# Small molecules identified in Twix chocolate fudge cookie bars by LC-MS/MS

Twix chocolate fudge cookie bars, a commercial candy with a biscuit base and a chocolate coating, were extracted in ethanol and analysed by reversed-phase liquid chromatography with tandem mass spectrometry in positive ion mode. Compounds were named by matching their fragment spectra to reference libraries, so only a few of the bar's many constituents appear.

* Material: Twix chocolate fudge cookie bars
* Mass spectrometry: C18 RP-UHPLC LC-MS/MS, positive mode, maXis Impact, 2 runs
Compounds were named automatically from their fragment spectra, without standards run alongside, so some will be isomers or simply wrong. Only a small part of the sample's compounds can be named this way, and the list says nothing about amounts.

name	runs seen in
Glycerophosphocholine	2/2
Theobromine	2/2
3-Ethoxy-4-hydroxybenzaldehyde	1/2
Riboflavin	1/2
Tryptophan	1/2

3-Ethoxy-4-hydroxybenzaldehyde is ethyl vanillin, a synthetic vanilla flavouring widely used in confectionery. Theobromine comes from cocoa, and glycerophosphocholine and riboflavin are consistent with milk ingredients, while riboflavin is also added to enriched wheat flour used in biscuits.